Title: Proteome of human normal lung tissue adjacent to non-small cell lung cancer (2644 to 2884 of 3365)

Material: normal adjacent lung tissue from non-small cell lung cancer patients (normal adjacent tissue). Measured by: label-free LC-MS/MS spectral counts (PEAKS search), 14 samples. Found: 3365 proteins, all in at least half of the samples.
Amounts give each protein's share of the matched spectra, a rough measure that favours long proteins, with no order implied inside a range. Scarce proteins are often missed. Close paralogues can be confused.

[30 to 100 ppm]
Symbol	Protein
ABI3	ABI gene family member 3
ACOT7	Cytosolic acyl coenzyme A thioester hydrolase
AIF1	Allograft inflammatory factor 1
AKAP8	A-kinase anchor protein 8
APOL2	Apolipoprotein L2
APOM	Apolipoprotein M
ARFGEF1	Brefeldin A-inhibited guanine nucleotide-exchange protein 1
ATAD1	Outer mitochondrial transmembrane helix translocase
ATP6V1F	V-type proton ATPase subunit F
CAMK1	Calcium/calmodulin-dependent protein kinase type 1
CCNY	Cyclin-Y
CCS	Copper chaperone for superoxide dismutase
CDKN2AIP	CDKN2A-interacting protein
CFP	Properdin
CHID1	Chitinase domain-containing protein 1
CHMP4A	Charged multivesicular body protein 4a
CISD2	CDGSH iron-sulfur domain-containing protein 2
COMMD5	COMM domain-containing protein 5
COQ8A	Atypical kinase COQ8A, mitochondrial
CPN1	Carboxypeptidase N catalytic chain
CRMP1	Dihydropyrimidinase-related protein 1
CUTC	Copper homeostasis protein cutC homolog
DAZAP1	DAZ-associated protein 1
DBR1	Lariat debranching enzyme
DNM3	Dynamin-3
DYNLRB1	Dynein light chain roadblock-type 1
EFR3A	Protein EFR3 homolog A
EGFR	Epidermal growth factor receptor
EIF3J	Eukaryotic translation initiation factor 3 subunit J
EMC2	ER membrane protein complex subunit 2
EOGT	EGF domain-specific O-linked N-acetylglucosamine transferase
EPM2AIP1	EPM2A-interacting protein 1
EPN1	Epsin-1
EVA1B	Protein eva-1 homolog B
FAS	Tumor necrosis factor receptor superfamily member 6
FBLIM1	Filamin-binding LIM protein 1
GLTP	Glycolipid transfer protein
GMDS	GDP-mannose 4,6 dehydratase
GOLGA4	Golgin subfamily A member 4
GOLPH3	Golgi phosphoprotein 3
GPLD1	Phosphatidylinositol-glycan-specific phospholipase D
GRPEL1	GrpE protein homolog 1, mitochondrial
HAAO	3-hydroxyanthranilate 3,4-dioxygenase
HLA-DMA	HLA class II histocompatibility antigen, DM alpha chain
HLA-DQB1	HLA class II histocompatibility antigen, DQ beta 1 chain
HMCN1	Hemicentin-1
HSP90AB4P	Putative heat shock protein HSP 90-beta 4
IRAG1	Inositol 1,4,5-triphosphate receptor associated 1
LSM3	U6 snRNA-associated Sm-like protein LSm3
MICALL1	MICAL-like protein 1
MLPH	Melanophilin
MLYCD	Malonyl-CoA decarboxylase, mitochondrial
MYDGF	Myeloid-derived growth factor
MYO9B	Unconventional myosin-IXb
NCKAP1L	Nck-associated protein 1-like
NDUFB4	NADH dehydrogenase [ubiquinone] 1 beta subcomplex subunit 4
NECTIN2	Nectin-2
NELFB	Negative elongation factor B
NFS1	Cysteine desulfurase
NPC1	NPC intracellular cholesterol transporter 1
NUDT19	Acyl-coenzyme A diphosphatase NUDT19
PAPLN	Papilin
PARVG	Gamma-parvin
PAWR	PRKC apoptosis WT1 regulator protein
PCM1	Pericentriolar material 1 protein
PDHX	Pyruvate dehydrogenase protein X component, mitochondrial
PES1	Pescadillo homolog
PFN2	Profilin-2
PI4KA	Phosphatidylinositol 4-kinase alpha
PODN	Podocan
PPIH	Peptidyl-prolyl cis-trans isomerase H
PPP1R14A	Protein phosphatase 1 regulatory subunit 14A
PPP1R9B	Neurabin-2
PRODH	Proline dehydrogenase 1, mitochondrial
PRPF40A	Pre-mRNA-processing factor 40 homolog A
PSPC1	Paraspeckle component 1
PTGR2	Prostaglandin reductase 2
PTPRE	Receptor-type tyrosine-protein phosphatase epsilon
RAB31	Ras-related protein Rab-31
RAB8B	Ras-related protein Rab-8B
RAB9A	Ras-related protein Rab-9A
RABEP1	Rab GTPase-binding effector protein 1
RPS6	Small ribosomal subunit protein eS6
RTF2	Replication termination factor 2
SEH1L	Nucleoporin SEH1
SHC1	SHC-transforming protein 1
SRP14	Signal recognition particle 14 kDa protein
SRSF4	Serine/arginine-rich splicing factor 4
STAM2	Signal transducing adapter molecule 2
STAT5A	Signal transducer and activator of transcription 5A
SUPT6H	Transcription elongation factor SPT6
SURF4	Surfeit locus protein 4
TBC1D22A	TBC1 domain family member 22A
TBCEL	Tubulin-specific chaperone cofactor E-like protein
TGFBR2	TGF-beta receptor type-2
TIPRL	TIP41-like protein
TLE3	Transducin-like enhancer protein 3
TMEM119	Transmembrane protein 119
TP53RK	EKC/KEOPS complex subunit TP53RK
TPPP	Tubulin polymerization-promoting protein
TRAPPC9	Trafficking protein particle complex subunit 9
TRIP10	Cdc42-interacting protein 4
TRMT112	Multifunctional methyltransferase subunit TRM112-like protein
TSPAN9	Tetraspanin-9
TTC38	Tetratricopeptide repeat protein 38
UBE2M	NEDD8-conjugating enzyme Ubc12
UBE4A	Ubiquitin conjugation factor E4 A
UBQLN2	Ubiquilin-2
VPS45	Vacuolar protein sorting-associated protein 45
WDR48	WD repeat-containing protein 48

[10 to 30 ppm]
Symbol	Protein
ABHD16A	Phosphatidylserine lipase ABHD16A
ACTN2	Alpha-actinin-2
ADGRF5	Adhesion G protein-coupled receptor F5
AKAP9	A-kinase anchor protein 9
ANXA8/ANXA8L1	Annexin A8
APBB1IP	Amyloid beta A4 precursor protein-binding family B member 1-interacting protein
AQP4	Aquaporin-4
ARFGEF3	Brefeldin A-inhibited guanine nucleotide-exchange protein 3
ARHGAP27	Rho GTPase-activating protein 27
ARMCX2	Armadillo repeat-containing X-linked protein 2
ATP5F1D	ATP synthase F(1) complex subunit delta, mitochondrial
BAG1	BAG family molecular chaperone regulator 1
CASP4	Caspase-4
CBX5	Chromobox protein homolog 5
CCDC9	Coiled-coil domain-containing protein 9
CDIPT	CDP-diacylglycerol--inositol 3-phosphatidyltransferase
CDK5	Cyclin-dependent kinase 5
CEMIP2	Cell surface hyaluronidase CEMIP2
CGNL1	Cingulin-like protein 1
CHCHD2P9/CHCHD2	Putative coiled-coil-helix-coiled-coil-helix domain-containing protein CHCHD2P9, mitochondrial
CHP1	Calcineurin B homologous protein 1
CKM	Creatine kinase M-type
CLEC16A	Protein CLEC16A
CNBP	CCHC-type zinc finger nucleic acid binding protein
CNPY3	Protein canopy homolog 3
CNPY4	Protein canopy homolog 4
COL1A2	Collagen alpha-2(I) chain
COMMD2	COMM domain-containing protein 2
COMMD3	COMM domain-containing protein 3
COPS7B	COP9 signalosome complex subunit 7b
CRYM	Ketimine reductase mu-crystallin
CSTF2/CSTF2T	Cleavage stimulation factor subunit 2
CTBS	Di-N-acetylchitobiase
DDX18	ATP-dependent RNA helicase DDX18
DHX57	Putative ATP-dependent RNA helicase DHX57
DNAJC10	DnaJ homolog subfamily C member 10
EFL1	Elongation factor-like GTPase 1
EFS	Embryonal Fyn-associated substrate
EXOSC3	Exosome complex component RRP40
FAM8A1	Protein FAM8A1
FBP2	Fructose-1,6-bisphosphatase isozyme 2
FKBP11	Peptidyl-prolyl cis-trans isomerase FKBP11
FXR2	RNA-binding protein FXR2
GATM	Glycine amidinotransferase, mitochondrial
GFM1	Elongation factor G, mitochondrial
GIMAP7	GTPase IMAP family member 7
GPNMB	Transmembrane glycoprotein NMB
HDDC2	5'-deoxynucleotidase HDDC2
HECTD3	E3 ubiquitin-protein ligase HECTD3
HID1	Protein HID1
HLA-DMB	HLA class II histocompatibility antigen, DM beta chain
HMGB2	High mobility group protein B2
HMGN5	High mobility group nucleosome-binding domain-containing protein 5
HMOX1	Heme oxygenase 1
HSPBP1	Hsp70-binding protein 1
HTATIP2	Protein HTATIP2
IMPDH1	Inosine-5'-monophosphate dehydrogenase 1
INTS3	Integrator complex subunit 3
ITGA8	Integrin alpha-8
JCAD	Junctional cadherin 5-associated protein
KYAT3	Kynurenine--oxoglutarate transaminase 3
LDB3	LIM domain-binding protein 3
LGALS9	Galectin-9
LIN7C	Protein lin-7 homolog C
LPCAT3	Lysophospholipid acyltransferase 5
MAPK9	Mitogen-activated protein kinase 9
METAP1	Methionine aminopeptidase 1
Mgu	Uroporphyrinogen-III synthase
MIOS	GATOR2 complex protein MIOS
MRGPRF	Mas-related G-protein coupled receptor member F
MROH1	Maestro heat-like repeat-containing protein family member 1
MRPL38	Large ribosomal subunit protein mL38
MRPL49	Large ribosomal subunit protein mL49
MYG1	MYG1 exonuclease
NCAM1	Neural cell adhesion molecule 1
NDUFB1	NADH dehydrogenase [ubiquinone] 1 beta subcomplex subunit 1
NDUFS7	NADH dehydrogenase [ubiquinone] iron-sulfur protein 7, mitochondrial
NEDD4L	E3 ubiquitin-protein ligase NEDD4-like
NIF3L1	NIF3-like protein 1
NRP2	Neuropilin-2
NT5C	5'(3')-deoxyribonucleotidase, cytosolic type
NUDCD1	NudC domain-containing protein 1
OSBPL11/OSBPL10	Oxysterol-binding protein-related protein 11
PDP1	[Pyruvate dehydrogenase [acetyl-transferring]]-phosphatase 1, mitochondrial
PDPR	Pyruvate dehydrogenase phosphatase regulatory subunit, mitochondrial
PFDN4	Prefoldin subunit 4
PIN1	Peptidyl-prolyl cis-trans isomerase NIMA-interacting 1
PKN2	Serine/threonine-protein kinase N2
PMM2	Phosphomannomutase 2
PPIF	Peptidyl-prolyl cis-trans isomerase F, mitochondrial
PPM1B	Protein phosphatase 1B
PPP1CC	Serine/threonine-protein phosphatase PP1-gamma catalytic subunit
PPP3R1	Calcineurin subunit B type 1
PREX1	Phosphatidylinositol 3,4,5-trisphosphate-dependent Rac exchanger 1 protein
PRF1	Perforin-1
PRPF4	U4/U6 small nuclear ribonucleoprotein Prp4
PTPRS	Receptor-type tyrosine-protein phosphatase S
PURB	Transcriptional regulator protein Pur-beta
Q6ZSR9	Uncharacterized protein FLJ45252
RAB4B	Ras-related protein Rab-4B
RAD21	Double-strand-break repair protein rad21 homolog
RALGAPA2	Ral GTPase-activating protein subunit alpha-2
RELCH	RAB11-binding protein RELCH
RHOB	Rho-related GTP-binding protein RhoB
RIPK1	Receptor-interacting serine/threonine-protein kinase 1
RNF31	E3 ubiquitin-protein ligase RNF31
RNMT	mRNA cap guanine-N(7) methyltransferase
RPA2	Replication protein A 32 kDa subunit
RPA3	Replication protein A 14 kDa subunit
RPL10	Large ribosomal subunit protein uL16
RPTOR	Regulatory-associated protein of mTOR
RRAS2	Ras-related protein R-Ras2
RRM1	Ribonucleoside-diphosphate reductase large subunit
RSF1	Remodeling and spacing factor 1
SGSH	N-sulphoglucosamine sulphohydrolase
SHROOM2	Protein Shroom2
SLC12A9	Solute carrier family 12 member 9
SLC6A4	Sodium-dependent serotonin transporter
SSH1	Protein phosphatase Slingshot homolog 1
TECPR1	Tectonin beta-propeller repeat-containing protein 1
TMCO4	Transmembrane and coiled-coil domain-containing protein 4
TMEM167A	Protein kish-A
TMTC3	Protein O-mannosyl-transferase TMTC3
TOM1L2	TOM1-like protein 2
TYROBP	TYRO protein tyrosine kinase-binding protein
UFSP2	Ufm1-specific protease 2
USP24	Ubiquitin carboxyl-terminal hydrolase 24
VAMP5	Vesicle-associated membrane protein 5
VPS37B	Vacuolar protein sorting-associated protein 37B
VPS52	Vacuolar protein sorting-associated protein 52 homolog
WAS	Actin nucleation-promoting factor WAS